Title: TAF10, Transcription initiation factor TFIID subunit 10 in Homo sapiens

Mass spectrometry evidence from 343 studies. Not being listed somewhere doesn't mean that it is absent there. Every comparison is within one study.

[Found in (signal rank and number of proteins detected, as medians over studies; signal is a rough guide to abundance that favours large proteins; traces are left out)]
- SK-OV-3 cells	rank 670 of 1300 (2 studies, 410 to 930)
- MAST109 cells	rank 2000 of 8700 (1 study)
- Mast97 cells	rank 2100 of 8700 (1 study)
- NLF cells	rank 1400 of 3600 (1 study)
- NBL-S cells	rank 1500 of 3900 (1 study)
- KCNR cells	rank 2300 of 8700 (1 study)
- MO3.13 cells	rank 1000 of 1600 (1 study)
- MV4-11 cells	rank 2200 of 7400 (3 studies, 2200 to 5500)
- HL-60 cells	rank 1900 of 4600 (2 studies, 1200 to 2500)
- Merkel cell carcinoma xenograft tumor (Homo sapiens with Mus musculus)	rank 2900 of 11000 (1 study)
- MelJuSo cells	rank 2400 of 6700 (1 study)
- SK-MEL-239 cells	rank 2000 of 4700 (1 study)
- pancreatic cancer cells	rank 2300 of 6300 (1 study)
- Kasumi-1 cells	rank 2000 of 4500 (1 study)
- BEAS-2B cells	rank 1500 of 2500 (1 study)
- OCI-AML3 cells	rank 2000 of 4300 (1 study)
- 2-cell embryo	rank 2400 of 6100 (1 study)
- EBC-1 cells	rank 2200 of 5000 (2 studies, 1700 to 2700)
- vertebra	rank 2400 of 5700 (1 study)
- neutrophils	rank 1600 of 2500 (1 study)
- MCF10A cells	rank 2500 of 6000 (2 studies)
- K029A cells	rank 2600 of 6600 (1 study)
- 143B cells	rank 2200 of 4500 (1 study)
- A2780 cells	rank 2800 of 7300 (3 studies, 1400 to 4000)
- DLD-1 cells	rank 2700 of 6400 (4 studies, 1700 to 5000)
- hematopoietic stem cells	rank 2000 of 3500 (1 study)
- OE33 cells	rank 2100 of 3700 (1 study)
- blastocyst	rank 2700 of 5800 (1 study)
- germinal vesicle oocytes	rank 2700 of 6000 (1 study)
- SK-N-BE(2) cells	rank 2800 of 6600 (2 studies, 2300 to 3400)
- THP-1 cells	rank 2500 of 4900 (6 studies, 970 to 4000)
- Flp-In 293 cells	rank 3200 of 7700 (1 study)
- HepG2 cells	rank 3000 of 6700 (7 studies, 1800 to 5400)
- SK-BR-3 cells	rank 2700 of 5700 (2 studies, 2200 to 3300)
- MDA-MB-231-LM2 cells	rank 2800 of 5600 (1 study)
- 1321N1 cells	rank 3900 of 11000 (1 study)
- jejunal enteroids	rank 3100 of 6700 (1 study)
- BT-474 cells	rank 2900 of 6100 (3 studies, 2700 to 5700)
- SK-N-SH cells (Homo sapiens with Severe acute respiratory syndrome coronavirus 2)	rank 2600 of 4600 (1 study)
- vertebra bone marrow	rank 2800 of 5400 (1 study)
- MM.1S cells	rank 3200 of 7000 (3 studies, 2000 to 5600)
- A431 cells	rank 3400 of 8000 (2 studies, 3000 to 3800)
- monocytes	rank 2200 of 3200 (1 study)
- QBI-293 cells	rank 3200 of 7000 (1 study)
- U2OS cells	rank 3200 of 7000 (10 studies, middle half 2800 to 4400)
- embryonic stem cells	rank 3500 of 8100 (4 studies, 2000 to 5500)
- BeWo b30 cells	rank 2500 of 4000 (1 study)
- MOLM-13 cells	rank 3200 of 6600 (2 studies, 970 to 5400)
- KYSE-270 cells	rank 3500 of 8300 (1 study)
- AML cells	rank 3000 of 5800 (2 studies, 2300 to 3700)
- HEK293T cells (Homo sapiens with Severe acute respiratory syndrome coronavirus 2)	rank 2800 of 5200 (1 study)
- T-ALL cells	rank 3400 of 7500 (1 study)
- colorectal cancer organoid cells	rank 2700 of 4700 (2 studies, 1900 to 3500)
- JeKo-1 cells	rank 2900 of 5500 (1 study)
- SK-MEL-28 cells	rank 4200 of 11000 (1 study)
- T47D cells	rank 3000 of 5600 (1 study)
- SU.86.86 cells	rank 3600 of 7900 (1 study)
- SUM159PT cells	rank 3000 of 5600 (1 study)
- LM2 cells	rank 3500 of 7400 (1 study)
- HMC3 cells	rank 3700 of 8100 (2 studies, 3200 to 4100)
- OV81.2 cells	rank 3500 of 7200 (1 study)
- SH-SY5Y cells	rank 3600 of 7500 (9 studies, middle half 3400 to 3700)
- imBMEP-A cells	rank 2400 of 3500 (1 study)
- Caco-2 cells	rank 3200 of 6000 (2 studies, 3100 to 3400)
- leukemic stem/progenitor cells	rank 3700 of 7800 (1 study)
- 22Rv1 cells	rank 3200 of 6000 (3 studies, 3100 to 4300)
- kidney tubules	rank 2900 of 5000 (1 study)
- U937 cells	rank 3400 of 6400 (3 studies, 2700 to 4500)
- iPSC-derived dopaminergic neurons	rank 3900 of 8800 (1 study)
- neural progenitor cells	rank 3500 of 6700 (2 studies, 3200 to 3700)
- breast tumor	rank 3500 of 6700 (1 study)
- AMO-1 cells	rank 3100 of 5300 (1 study)
- U1 cells (Homo sapiens with Human immunodeficiency virus 1)	rank 3400 of 6400 (1 study)
- RCC4 cells	rank 3400 of 6300 (1 study)
- mammary xenograft tumor (Homo sapiens with Mus musculus)	rank 3800 of 8100 (1 study)
- GP2d cells	rank 3400 of 6200 (1 study)
- CD4+CCR6+ T cells	rank 3000 of 5000 (1 study)
- Jurkat cells	rank 3500 of 6700 (12 studies, middle half 1700 to 4200)
- MDA-MB-231 cells	rank 3500 of 6700 (10 studies, middle half 2900 to 4700)
- LP-1 cells	rank 3900 of 8100 (1 study)
- mobilized peripheral blood CD34+ cells	rank 3900 of 8300 (1 study)
- HEK293 cells	rank 3600 of 7100 (21 studies, middle half 3100 to 4200)
- Ramos cells	rank 2900 of 4500 (1 study)
- lymphoma cell lines	rank 4200 of 9100 (1 study)
- HT-1080 cells	rank 3700 of 6900 (2 studies, 3400 to 4000)
- OPM-2 cells	rank 4000 of 8100 (1 study)
- Huh7 xenograft tumor (Homo sapiens with Mus musculus)	rank 3000 of 4400 (1 study)
- BLM cells	rank 3900 of 7700 (1 study)
- KMS-34 cells	rank 3000 of 4700 (1 study)
- HEK293 Flp-In cells	rank 4100 of 8400 (1 study)
- memory T cells	rank 3300 of 5500 (1 study)
- HEL cells	rank 3300 of 5500 (1 study)
- HUVEC-CS cells	rank 3500 of 5900 (1 study)
- OCI-AML2 cells	rank 3300 of 5200 (2 studies, 2400 to 4100)
- NCI-H2030 cells	rank 4000 of 7900 (1 study)
- MD55A3 cells	rank 4000 of 7700 (1 study)
- skin fibroblasts	rank 3700 of 6400 (2 studies, 2600 to 4700)
- HEK293T cells	rank 3600 of 6300 (18 studies, middle half 2800 to 4300)
- jejunal mucosa	rank 3700 of 6400 (1 study)
- CD34+ hematopoietic stem/progenitor cells	rank 3800 of 7000 (1 study)
- MCF7 and T47D cells	rank 4000 of 7400 (1 study)
- iPSC-derived neuronal cells	rank 4000 of 7600 (1 study)
- RC-K8 cells	rank 4100 of 7800 (1 study)
- HCT116 cells	rank 3800 of 6700 (14 studies, middle half 3200 to 4300)
- NT2-D1 cells	rank 3300 of 5000 (1 study)
- gastric cancer cell lines	rank 4000 of 7500 (1 study)
- Panc-1 cells	rank 4000 of 7200 (4 studies, 2900 to 4400)
- H9 embryonic stem cells	rank 3100 of 4600 (1 study)
- K562 cells	rank 3800 of 6500 (12 studies, middle half 2600 to 4200)
- NCI-H1975 cells	rank 4200 of 7900 (1 study)
- A549-ACE2 cells	rank 3500 of 5400 (2 studies, 3400 to 3600)
- glioblastoma cells	rank 4000 of 7200 (3 studies, 2500 to 6200)
- SK-MEL-147 cells	rank 4300 of 8000 (1 study)
- A549-ACE2 cells (Homo sapiens with Severe acute respiratory syndrome coronavirus 2)	rank 3500 of 5400 (2 studies, 3400 to 3600)
- MOLT-4 cells	rank 3600 of 5600 (2 studies, 3100 to 4100)
- OV231 cells	rank 4100 of 7200 (1 study)
- SW620 cells	rank 3500 of 5200 (4 studies, 1700 to 4600)
- SW480 cells	rank 4200 of 7400 (6 studies, 3400 to 5100)
- cancer cell lines	rank 4200 of 7300 (1 study)
- SKOV3-IP1 cells	rank 3900 of 6300 (1 study)
- SK-N-BE(2) cells (Homo sapiens with Human alphaherpesvirus 3)	rank 3700 of 5600 (1 study)
- OVCAR-8 cells	rank 4000 of 6600 (1 study)
- naive T cells	rank 3600 of 5400 (1 study)
- iPSC-derived cardiomyocytes	rank 4500 of 8500 (2 studies, 3800 to 5300)
- SNU-C5 cells (Homo sapiens with Escherichia coli)	rank 4700 of 9100 (1 study)
- peripheral blood leukemia cells	rank 3700 of 5700 (2 studies)
- low-grade serous ovarian carcinoma cell lines	rank 3700 of 5500 (1 study)
- induced neurons	rank 4500 of 8100 (2 studies, 3600 to 5400)
- Mono-Mac-6 cells	rank 3900 of 6000 (1 study)
- SNU-C5 cells	rank 4500 of 8000 (1 study)
- HFFF-TERT fibroblasts	rank 4100 of 6900 (2 studies, 3200 to 5100)
- A549 cells	rank 4500 of 8000 (10 studies, middle half 2900 to 5500)
- induced pluripotent stem cells	rank 4500 of 8000 (7 studies, 3300 to 5900)
- A549-ACE2 cells (Homo sapiens with Severe acute respiratory syndrome-related coronavirus)	rank 3800 of 5700 (1 study)
- DKFZ-BT66 cells	rank 3800 of 5700 (1 study)
- skin organoid epidermis	rank 4200 of 7100 (1 study)
- jejunal enterocytes	rank 3900 of 6200 (1 study)
- H441 cells	rank 3700 of 5400 (2 studies, 2000 to 5400)
- RPMI-8226 cells	rank 4000 of 6200 (2 studies, 3200 to 4700)
- HAP1 cells	rank 4300 of 7100 (3 studies, 3300 to 4900)
- SK-MEL-2 cells	rank 4500 of 8000 (1 study)
- MM6 cells	rank 3900 of 5900 (1 study)
- CD4+ T cells	rank 4400 of 7700 (1 study)
- SEM cells	rank 4600 of 8100 (1 study)
- HFFF-TERT fibroblasts (Homo sapiens with Vaccinia virus)	rank 4200 of 6900 (2 studies, 3300 to 5200)
- LS180 cells	rank 5300 of 11000 (1 study)
- LNCaP cells	rank 4800 of 8800 (1 study)
- iPSC-derived neurons	rank 4100 of 6300 (2 studies, 2800 to 5300)
- Calu-3 cells (Homo sapiens with Severe acute respiratory syndrome coronavirus 2)	rank 4400 of 7400 (1 study)
- KG-1 cells	rank 4000 of 6000 (1 study)
- SaOS-2 cells	rank 4300 of 7000 (1 study)
- T24 cells	rank 3900 of 5700 (3 studies, 400 to 5800)
- HMy2.C1R cells	rank 4500 of 7700 (1 study)
- EOL-1 cells	rank 4000 of 5900 (1 study)
- liver sinusoidal endothelial cells	rank 4300 of 6800 (1 study)
- OECM-1 cells	rank 4200 of 6700 (1 study)
- embryoid bodies	rank 4400 of 7200 (1 study)
- A375 cells	rank 4700 of 8000 (5 studies, 3000 to 5400)
- MCF-7 cells	rank 4500 of 7400 (13 studies, middle half 2700 to 4800)
- THP-1 macrophages	rank 4400 of 7100 (1 study)
- MRC-5 cells (Homo sapiens with Simian adenovirus Y25 with Severe acute respiratory syndrome coronavirus 2)	rank 4000 of 5900 (1 study)
- NB4 cells	rank 4100 of 6000 (1 study)
- double-positive cells	rank 4000 of 5800 (1 study)
- neurons	rank 4000 of 5800 (1 study)
- RKO cells	rank 4600 of 7400 (1 study)
- OCI-AML5 cells	rank 4100 of 5900 (1 study)
- lung	rank 5300 of 9800 (2 studies, 4900 to 5600)
- MDA-MB-468 cells	rank 4400 of 6700 (3 studies, 3000 to 6400)
- TIG-3 cells	rank 4300 of 6700 (1 study)
- trophectoderm-like cells	rank 5000 of 8600 (1 study)
- ovarian tumor	rank 4800 of 8100 (2 studies, 3500 to 6100)
- BJ-5ta cells	rank 4300 of 6400 (1 study)
- THP-1 macrophages (Homo sapiens with Vaccinia virus)	rank 4600 of 7200 (1 study)
- medulloblastoma	rank 4600 of 7200 (1 study)
- SKM-1 cells	rank 4200 of 6000 (1 study)
- prostate cancer cells	rank 5300 of 9600 (1 study)
- T-REx-293 cells	rank 4600 of 7100 (2 studies, 3200 to 5900)
- COR-L24 cells	rank 5000 of 8500 (1 study)
- melanoma cells	rank 4700 of 7400 (1 study)
- mesenchymal stem cells	rank 4800 of 7500 (1 study)
- pancreatic neuroendocrine neoplasm	rank 4600 of 7000 (1 study)
- PC-3 cells	rank 5000 of 8300 (2 studies, 4800 to 5200)
- 293T cells (Homo sapiens with Severe acute respiratory syndrome coronavirus 2)	rank 4800 of 7600 (1 study)
- LS1034 cells	rank 4900 of 7900 (1 study)
- peripheral blood mononuclear cells	rank 4500 of 6600 (1 study)
- NCI-H660 cells	rank 5400 of 9500 (1 study)
- Huh7 cells	rank 5100 of 8200 (5 studies, 4100 to 5600)
- 293T cells	rank 4900 of 7600 (1 study)
- MIA PaCa-2 cells	rank 4700 of 7000 (3 studies, 3600 to 4800)
- SW1990 cells	rank 4800 of 7000 (1 study)
- SW1463 cells	rank 5300 of 8600 (1 study)
- prostate cancer organoids	rank 4800 of 7100 (1 study)
- aortic endothelial cells	rank 5300 of 8600 (1 study)
- TT cells	rank 5200 of 8100 (1 study)
- OVCAR-3 cells	rank 5300 of 8700 (2 studies, 4000 to 6700)
- GAMG cells	rank 4900 of 7400 (1 study)
- cultured cancer cells	rank 5300 of 8300 (1 study)
- colon organoids	rank 5000 of 7500 (1 study)
- iPSC-derived astrocytes (Homo sapiens with JC polyomavirus)	rank 5000 of 7600 (1 study)
- LPS141 cells	rank 5300 of 8200 (1 study)
- OCI-Ly1 cells	rank 5200 of 7900 (1 study)
- endothelial colony forming cells	rank 5300 of 8300 (1 study)
- HT-29 cells	rank 5600 of 9100 (3 studies, 4900 to 5800)
- Huh7 cells (Homo sapiens with Severe acute respiratory syndrome coronavirus 2)	rank 5100 of 7600 (1 study)
- WM239A cells	rank 5000 of 7200 (1 study)
- NB1 cells	rank 5400 of 8300 (2 studies, 4500 to 6300)
- HaCaT cells	rank 5600 of 9000 (2 studies, 5100 to 6100)
- brain endothelial cells	rank 5400 of 8500 (1 study)
- fibroblasts (Homo sapiens with Murine respirovirus)	rank 5100 of 7300 (1 study)
- colorectal tumor	rank 6000 of 10000 (1 study)
- iPSC-derived neural cells	rank 5500 of 8300 (1 study)
- kidney endothelial cells	rank 5600 of 8500 (1 study)
- iPSC-derived macrophages	rank 5800 of 9100 (1 study)
- cardiac endothelial cells	rank 5600 of 8400 (1 study)
- HUVEC	rank 5600 of 8500 (1 study)
- lung endothelial cells	rank 5700 of 8500 (1 study)
- liver endothelial cells	rank 5700 of 8400 (1 study)
- pancreatic tumor	rank 5600 of 8200 (2 studies, 5100 to 6100)
- D283 Med cells	rank 6000 of 9600 (1 study)
- neural stem cells	rank 5700 of 8400 (2 studies, 4600 to 6800)
- A549 cells (Homo sapiens with Influenza A virus)	rank 5900 of 8800 (2 studies, 5500 to 6200)
- PSN1 cells	rank 5900 of 8900 (1 study)
- foreskin fibroblasts	rank 6000 of 8800 (1 study)

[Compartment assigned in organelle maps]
- nucleus	U2OS cells, NCI-H1568 cells, NCI-H1975 cells, NCI-H727 cells, Flp-In 293 cells
- nucleosol	HCC827 cells, MCF7 cells, NCI-H322 cells

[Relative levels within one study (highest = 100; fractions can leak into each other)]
- embryonic stem cells 100, embryoid bodies 85, foreskin fibroblasts 52
- SU.86.86 cells 100, KYSE-270 cells 98, COR-L24 cells 42, TT cells 39
- A431 cells 100, BLM cells 90, K562 cells 88, NCI-H2030 cells 87, down to LPS141 cells 44

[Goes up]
- invasive carcinoma vs FOXJ1-negative epithelium, in laser-microdissected epithelial cells from human fallopian tube lesions and high-grade serous carcinoma: 1.5x (n=6)
- 15 h (M/early G1) vs 0 h after release from palbociclib arrest, in human hTERT-RPE-1 cells synchronised with palbociclib: 1.5x (n=2)
- Inflachromene (5 days) vs untreated, in proliferative early-passage human IMR90 lung fibroblasts: 2.3x (n=3)
- ATG12 knockout vs wild type, in day-12 induced neurons derived from human H9 embryonic stem cells: 1.3x (n=3)
- erdafitinib-resistant vs parental, in human JMSU1 bladder cancer cells: 1.7x (n=3)
- imatinib-resistant ImR vs parental K562, both drug-free, in human K562 chronic myeloid leukemia cells and their imatinib-resistant derivative ImR: 4.7x (n=4)
- hepatocellular carcinoma tumor vs adjacent non-tumor tissue, in liver tissue from patients with hepatocellular carcinoma: 1.6x (n=124)
- radioresistant vs parental (radiosensitive), in human MDA-MB-231 triple-negative breast cancer cells: 2.2x (n=3)
- 10 µM TBBPS vs DMSO (4 days), in in vitro differentiated human SGBS adipocytes: 2x (n=4)
- 500 nM decitabine vs untreated, in human SKOV3-IP1 ovarian cancer cells: 1.6x (n=3)
- 1 mM glyoxal (48 h) vs untreated, in primary human umbilical vein endothelial cells (HUVEC): 1.7x (n=4)

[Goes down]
- osteogenic induction for 14 days vs growth medium (day 0), mock control cells, in human ASC/TERT1 adipose-derived mesenchymal stem cells carrying an empty vector: 2x (n=3)
- cortical organoids (IDMA medium) vs undifferentiated iPSCs, in 10-week cortical organoids differentiated from human induced pluripotent stem cells vs human induced pluripotent stem cells (UCLiOO017-A-1 line): 2.4x (n=3)
- 14 days of differentiation (PBS) vs undifferentiated, in human neural stem cells differentiated in culture for 14 days vs human neural stem cells in culture: 2.1x (n=3)
- orthochromatic stage vs polychromatophilic stage, in FACS-sorted erythroid cells from in vitro differentiation of human CD34+ hematopoietic stem and progenitor cells: 1.5x (n=4)
- 5 µM FRB44 vs untreated, in patient-derived GNS166 glioma stem cells cultured as adherent neural stem cell cultures: 2.3x (n=4)
- 5 µM FRB56 vs untreated, in patient-derived GNS166 glioma stem cells cultured as adherent neural stem cell cultures: 1.6x (n=4)
- HA-tagged Orf9b expression vs mock, in wild-type cells, in human HEK293 cells grown on galactose medium: quantified only in WT mock (n=4)
- cycloheximide (100 µg/ml, 24 h) vs DMSO, in human HEK293 cells: 1.3x (n=3)
- hypoxia (1% O2, 1 week) vs normoxia (21% O2), in human HEK293 wild-type cells: 1.8x (n=3)
- NDUFB10 knockout vs wild type, in human HEK293T cells: 1.7x (n=3)
- ATP5PD knockout vs wild type, in human HEK293T cells: 1.6x (n=3)
- dengue virus 2 infection vs mock, in empty-vector control cells, in human Huh7.5 hepatoma cells transduced with lentivirus: 1.9x (n=5)
- replicative senescent vs proliferative, both ATP-supplemented, in NP-40-soluble fraction of human IMR90 lung fibroblasts: 1.7x (n=4)
- replicative senescent vs proliferative, in total lysate of human IMR90 lung fibroblasts: 1.5x (n=4)
- serum starvation (0.01% FBS, 1 day) vs complete medium, in proliferative early-passage human IMR90 lung fibroblasts: 1.9x (n=3)
- Ngn2-induced neurons (18 days) vs hiPSCs, in human hiPSC-derived Ngn2-induced neurons vs human hiPSCs: 3x (n=2)
- day 7 of neuronal induction vs undifferentiated iPSCs, in human iPSC-derived cells carrying doxycycline-inducible NGN2, cultured feeder-free: 1.8x (n=3)
- day 14 of neuronal induction vs undifferentiated iPSCs, in human iPSC-derived cells carrying doxycycline-inducible NGN2, cultured feeder-free: 1.6x (n=3)
- day 17 of differentiation vs day 0, in human induced pluripotent stem cells differentiated into keratinocytes in culture: quantified only in Day 0 (n=5)
- day 10 of neuronal differentiation vs undifferentiated iPSCs, in human KOLF2.1J iPSCs differentiated into neurons in culture: 2.5x (n=5)
- day 14 of neuronal differentiation vs undifferentiated iPSCs, in human KOLF2.1J iPSCs differentiated into neurons in culture: 4.5x (n=5)
- day 21 of neuronal differentiation vs undifferentiated iPSCs, in human KOLF2.1J iPSCs differentiated into neurons in culture: 3.4x (n=5)
- day 17 of differentiation vs day 0 iPSCs, in human Ff-I01 iPSCs differentiated into hepatocyte-like cells in 2D culture: 1.8x (n=2)
- apical-out suspension culture vs Matrigel culture, both in differentiation medium for 6 days, in human jejunal enteroids derived from adult stem cells: 2x (n=4)
- day 3 vs day 0 of neuronal induction, 2D culture, in human ReNcell neural stem cells differentiated into neurons: 1.4x (n=2)
- day 8 vs day 0 of neuronal induction, 2D culture, in human ReNcell neural stem cells differentiated into neurons: 1.9x (n=2)
- day 18 vs day 0 of neuronal induction, 2D culture, in human ReNcell neural stem cells differentiated into neurons: 1.8x (n=2)
- day 3 vs day 0 of neuronal induction, 3D culture, in human ReNcell neural stem cells differentiated into neurons: 1.4x (n=2); this study has 2 more such comparisons
- 10 µM TBBPA vs DMSO (8 days), in in vitro differentiated human SGBS adipocytes: quantified only in DMSO 8 days (n=4)

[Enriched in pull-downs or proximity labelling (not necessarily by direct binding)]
- unmodified AMANZI A RNA pull-down vs sense control RNA pull-down, in RNA pull-downs from nuclear extract of human cultured cells: 2.2x (n=3)
- AMANZI G RNA pull-down vs sense control RNA pull-down, in RNA pull-downs from nuclear extract of human cultured cells: 4.3x (n=3)
- GFP-NLS-TAF2 pull-down vs control pull-down, in anti-GFP pull-downs from chromatin extracts of human cultured cells: quantified only in GFP-NLS-TAF2 (n=3)
- anti-IGF2BP3 pull-down vs control IgG, DMSO vehicle, in anti-IGF2BP3 or control IgG immunoprecipitates from human HCT116 cells: 23x (n=3)
- anti-GFP vs anti-IgG pull-down, cells expressing mRFP-Q74 and GFP, in immunoprecipitates from human HEK293T cells: quantified only in anti-GFP, Q74+GFP (n=3)
- anti-GFP vs anti-IgG pull-down, cells expressing mRFP-Q74 and GFP-SPP, in immunoprecipitates from human HEK293T cells: quantified only in anti-GFP, Q74+SPP (n=3)
- G4PID pull-down vs miniTurbo alone, in streptavidin pull-downs from human HEK293T cells expressing miniTurbo: quantified only in G4PID (n=3)
- anti-ORF1p pull-down vs mouse IgG pull-down, in pull-downs from Krukenberg carcinoma tumor tissue (ovary) of a patient, second affinity capture set with RNasin: quantified only in anti-ORF1p (n=3)
- HA-RPB3 pull-down vs untagged control pull-down, in anti-HA pull-downs of the chromatin fraction from human U2OS SPT6-AID cells: quantified only in HA-RPB3 control (n=3)

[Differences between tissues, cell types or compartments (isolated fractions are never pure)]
- nucleus vs cytosol, resting cells, in Homo sapiens CD4+ T cells: 6.6x higher (n=3)
- foreskin fibroblasts vs HS980 embryonic stem cells, in Homo sapiens: 1.9x lower (n=3)
- nuclear fraction vs cytoplasmic fraction, in Homo sapiens HEK293F cells: quantified only in nucleus input (n=4)
- nucleus vs whole cell input, in human neural stem cells: 1.9x higher (n=4)
- nucleus vs cytosol, in human neural stem cells: 1.9x higher (n=4)

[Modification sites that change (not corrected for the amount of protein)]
- S44 phosphorylation (Q12962): 30 min anti-IgM stimulation vs unstimulated, both with DMSO solvent, in human BL-2 Burkitt lymphoma cells: 1.5x lower (n=2)
- S44 phosphorylation (Q12962): 10% serum (10 min) vs untreated, in human BT-474 cells: 11x lower (n=4)
- S44 phosphorylation (Q12962): 10 µM ALGERNON (72 h) vs untreated, in human U251 glioblastoma cells: 1.6x lower (n=4)
- T48 phosphorylation (Q12962): 10% serum (10 min) vs untreated, in human ML-1 cells: 36x higher (n=4)